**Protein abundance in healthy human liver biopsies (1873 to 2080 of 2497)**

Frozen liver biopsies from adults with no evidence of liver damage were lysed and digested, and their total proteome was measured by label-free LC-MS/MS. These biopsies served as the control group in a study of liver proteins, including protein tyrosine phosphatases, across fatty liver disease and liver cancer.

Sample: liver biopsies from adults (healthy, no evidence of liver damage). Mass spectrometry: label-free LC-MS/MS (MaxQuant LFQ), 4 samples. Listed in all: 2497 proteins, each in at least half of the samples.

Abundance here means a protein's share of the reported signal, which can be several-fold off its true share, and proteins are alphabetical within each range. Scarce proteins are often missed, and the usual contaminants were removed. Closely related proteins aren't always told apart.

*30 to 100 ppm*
ABCC3 (ATP-binding cassette sub-family C member 3)
ACOT9 (Acyl-coenzyme A thioesterase 9, mitochondrial)
ACP2 (Lysosomal acid phosphatase)
ACSF3 (Malonate--CoA ligase ACSF3, mitochondrial)
AKAP12 (A-kinase anchor protein 12)
AKT1 (RAC-alpha serine/threonine-protein kinase)
ALG5 (Dolichyl-phosphate beta-glucosyltransferase)
ANXA13 (Annexin A13)
ANXA3 (Annexin A3)
AP1G1 (AP-1 complex subunit gamma-1)
B3KPZ8 (transketolase)
B7Z8Y3 (Double-stranded RNA-specific adenosine deaminase)
BAG6 (Large proline-rich protein BAG6)
BCAP29 (B-cell receptor-associated protein 29)
CAPRIN1 (Caprin-1)
CASP3 (Caspase-3)
CAV1 (Caveolin-1)
CCDC22 (Coiled-coil domain-containing protein 22)
CCDC90B (Coiled-coil domain-containing protein 90B, mitochondrial)
CLMN (Calmin)
CRKL (Crk-like protein)
CSRP2 (Cysteine and glycine-rich protein 2)
CUL5 (Cullin-5)
CYFIP1 (Cytoplasmic FMR1-interacting protein 1)
DAG1 (Dystroglycan 1)
DAZAP1 (DAZ-associated protein 1)
DCAF11 (DDB1- and CUL4-associated factor 11)
DHX15 (ATP-dependent RNA helicase DHX15)
DNAJA3 (DnaJ homolog subfamily A member 3, mitochondrial)
DYNC1LI1 (Cytoplasmic dynein 1 light intermediate chain 1)
DYNLT1 (Dynein light chain Tctex-type 1)
DYSF (Dysferlin)
EEFSEC (Selenocysteine-specific elongation factor)
EIF3E (Eukaryotic translation initiation factor 3 subunit E)
ENPEP (Glutamyl aminopeptidase)
EPS15 (Epidermal growth factor receptor substrate 15)
F11R (Junctional adhesion molecule A)
GALNT2 (Polypeptide N-acetylgalactosaminyltransferase 2)
GBF1 (Golgi-specific brefeldin A-resistance guanine nucleotide exchange factor 1)
GCA (Grancalcin)
GOLGB1 (Golgin subfamily B member 1)
GON7 (EKC/KEOPS complex subunit GON7)
GOSR1 (Golgi SNAP receptor complex member 1)
GUK1 (Guanylate kinase)
HAO2 (2-Hydroxyacid oxidase 2)
HBS1L (HBS1-like protein)
HCLS1 (Hematopoietic lineage cell-specific protein)
HK1 (Hexokinase-1)
HOOK1 (Protein Hook homolog 1)
HYPK (Huntingtin-interacting protein K)
IER3IP1 (Immediate early response 3-interacting protein 1)
IFI35 (Interferon-induced 35 kDa protein)
IGKV1-16 (IGKV1-16*01_S5969)
ITGA5 (Integrin alpha-5)
ITIH3 (Inter-alpha-trypsin inhibitor heavy chain H3)
ITPA (Inosine triphosphate pyrophosphatase)
ITSN1 (Intersectin-1)
KPNA3 (Importin subunit alpha-4)
KRT19 (Keratin, type I cytoskeletal 19)
L3HYPDH (Trans-3-hydroxy-L-proline dehydratase)
LAMP1 (Lysosome-associated membrane glycoprotein 1)
LTF (Lactotransferrin)
LYAR (Cell growth-regulating nucleolar protein)
LZIC (Protein LZIC)
MAN1A1 (Mannosyl-oligosaccharide 1,2-alpha-mannosidase IA)
MAP1S (Microtubule-associated protein 1S)
MAPK14 (Mitogen-activated protein kinase 14)
MARCO (Macrophage receptor MARCO)
MECP2 (Methyl-CpG-binding protein 2)
MFN2 (Mitofusin-2)
MRPL46 (Large ribosomal subunit protein mL46)
MSMO1 (Methylsterol monooxygenase 1)
MVP (Major vault protein)
NARS2 (Asparaginyl-tRNA synthetase)
NASP (Nuclear autoantigenic sperm protein)
NME3 (Nucleoside diphosphate kinase 3)
NUMA1 (Nuclear mitotic apparatus protein 1)
OGN (Mimecan)
PDCD10 (Programmed cell death protein 10)
PDE12 (2',5'-phosphodiesterase 12)
PDXP (Chronophin)
PHKG2 (Phosphorylase b kinase gamma catalytic chain, liver/testis isoform)
POLR2H (DNA-directed RNA polymerases I, II, and III subunit RPABC3)
PPM1F (Protein phosphatase 1F)
PPP4R2 (Serine/threonine-protein phosphatase 4 regulatory subunit 2)
PRMT5 (Protein arginine N-methyltransferase 5)
PSIP1 (PC4 and SFRS1-interacting protein)
PTPRC (Receptor-type tyrosine-protein phosphatase C)
PURB (Transcriptional regulator protein Pur-beta)
Q96DP0 (cDNA FLJ31479 fis, clone NT2NE2001634, moderately similar to NADH-UBIQUINONE OXIDOREDUCTASE 9 KD SUBUNIT)
QNG1 (Queuosine 5'-phosphate N-glycosylase/hydrolase)
RAP2B/RAP2A (Ras-related protein Rap-2b)
RAPH1 (Ras-associated and pleckstrin homology domains-containing protein 1)
RBBP4 (Histone-binding protein RBBP4)
RHOT2 (Mitochondrial Rho GTPase 2)
RPL37A/RPL37AP8 (Large ribosomal subunit protein eL43)
RPS20 (Small ribosomal subunit protein uS10)
RTCA (RNA 3'-terminal phosphate cyclase)
RTN3 (Reticulon-3)
SCPEP1 (Retinoid-inducible serine carboxypeptidase)
SCRIB (Protein scribble homolog)
SCRN3 (Secernin-3)
SELENOF (Selenoprotein F)
SERPIND1 (Heparin cofactor 2)
SERPINF1 (Pigment epithelium-derived factor)
SH3BGRL2 (SH3 domain-binding glutamic acid-rich-like protein 2)
SIRT5 (NAD-dependent protein deacylase sirtuin-5, mitochondrial)
SKIC8 (Superkiller complex protein 8)
SLC38A4 (Sodium-coupled neutral amino acid transporter 4)
SLCO1B1 (Solute carrier organic anion transporter family member 1B1)
SLTM (SAFB-like transcription modulator)
SMC1A (Structural maintenance of chromosomes protein 1A)
SNRNP200 (U5 small nuclear ribonucleoprotein 200 kDa helicase)
SNRPA1 (U2 small nuclear ribonucleoprotein A')
SNX9 (Sorting nexin-9)
SORBS1 (Sorbin and SH3 domain-containing protein 1)
SPAG9 (C-Jun-amino-terminal kinase-interacting protein 4)
SPTA1 (Spectrin alpha chain, erythrocytic 1)
SUGT1 (Protein SGT1 homolog)
SUN2 (SUN domain-containing protein 2)
THRAP3 (Thyroid hormone receptor-associated protein 3)
THUMPD1 (THUMP domain-containing protein 1)
TIPRL (TIP41-like protein)
TJP1 (Tight junction protein 1)
TMEM30A (Cell cycle control protein 50A)
TMEM43 (Transmembrane protein 43)
TOMM40 (Mitochondrial import receptor subunit TOM40 homolog)
TRIM28 (Transcription intermediary factor 1-beta)
UBA5 (Ubiquitin-like modifier-activating enzyme 5)
UBAP2L (Ubiquitin-associated protein 2-like)
UPF1 (Regulator of nonsense transcripts 1)
VAMP8 (Vesicle-associated membrane protein 8)
VASP (Vasodilator-stimulated phosphoprotein)
VSNL1 (Visinin-like protein 1)
VWA8 (von Willebrand factor A domain-containing protein 8)
WASHC2A (WASH complex subunit 2A)

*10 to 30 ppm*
A2NX49 (Acetyl-CoA carboxylase 1)
ACIN1 (Apoptotic chromatin condensation inducer 1)
ACMSD (2-amino-3-carboxymuconate-6-semialdehyde decarboxylase)
ACSL4 (Long-chain-fatty-acid--CoA ligase 4)
ADA (Adenosine deaminase)
AKT1S1 (Proline-rich AKT1 substrate 1)
ARHGEF10L (Rho guanine nucleotide exchange factor 10-like protein)
ATP6V1C1 (V-type proton ATPase subunit C 1)
BCS1L (Mitochondrial chaperone BCS1)
CAPN5 (Calpain-5)
CASK (Peripheral plasma membrane protein CASK)
CASP6 (Caspase-6)
CCDC25 (Coiled-coil domain-containing protein 25)
CD2AP (CD2-associated protein)
CFI (Complement factor I)
CKB (Creatine kinase B-type)
CPSF6 (Cleavage and polyadenylation specificity factor subunit 6)
CREG1 (Protein CREG1)
CROT (Peroxisomal carnitine O-octanoyltransferase)
CYBB (NADPH oxidase 2)
DDC (Aromatic-L-amino-acid decarboxylase)
DIAPH2 (Protein diaphanous homolog 2)
DMAC2L (ATP synthase subunit s, mitochondrial)
DPP7 (Dipeptidyl peptidase 2)
DRG1 (Developmentally-regulated GTP-binding protein 1)
DSP (Desmoplakin)
FDFT1 (Squalene synthase)
FHL1 (Four and a half LIM domains protein 1)
FNTA (Protein farnesyltransferase/geranylgeranyltransferase type-1 subunit alpha)
GIMAP8 (GTPase IMAP family member 8)
GLB1 (Beta-galactosidase)
GPX2 (Glutathione peroxidase 2)
GRIPAP1 (GRIP1-associated protein 1)
HAX1 (HCLS1-associated protein X-1)
HSPA4L (Heat shock 70 kDa protein 4L)
IGKV2-28/IGKV2D-28/IGKV2-40/… (Immunoglobulin kappa variable 2-28)
IPO9 (Importin-9)
KCTD12 (BTB/POZ domain-containing protein KCTD12)
LMAN2L (VIP36-like protein)
LMNB2 (Lamin-B2)
LMO7 (LIM domain only protein 7)
MAGOH/MAGOHB (Protein mago nashi homolog)
MYO1D (Unconventional myosin-Id)
NOL3 (Nucleolar protein 3)
PDXDC1 (Pyridoxal-dependent decarboxylase domain-containing protein 1)
PLEKHA6 (Pleckstrin homology domain-containing family A member 6)
PPM1B (Protein phosphatase 1B)
PPP2R5D (Serine/threonine-protein phosphatase 2A 56 kDa regulatory subunit delta isoform)
PRMT1 (Protein arginine N-methyltransferase 1)
RAB17 (Ras-related protein Rab-17)
RAD50 (DNA repair protein RAD50)
RBBP7 (Histone-binding protein RBBP7)
RBM39 (RNA-binding protein 39)
RFTN1 (Raftlin)
RPA3 (Replication protein A 14 kDa subunit)
RPL32 (Large ribosomal subunit protein eL32)
RPRD1B (Regulation of nuclear pre-mRNA domain-containing protein 1B)
SEPTIN8 (Septin-8)
SERPINA3 (Alpha-1-antichymotrypsin)
SNRNP70 (U1 small nuclear ribonucleoprotein 70 kDa)
SPTB (Spectrin beta chain, erythrocytic)
SRRM2 (Serine/arginine repetitive matrix protein 2)
TFR2 (Transferrin receptor protein 2)
TM9SF1 (Transmembrane 9 superfamily member 1)
TM9SF4 (Transmembrane 9 superfamily member 4)
TOR1AIP1 (Torsin-1A-interacting protein 1)
TPR (Nucleoprotein TPR)
TRIOBP (TRIO and F-actin-binding protein)
TUBB4A (Tubulin beta-4A chain)
TXLNA (Alpha-taxilin)
VAC14 (Protein VAC14 homolog)
WDR5 (WD repeat-containing protein 5)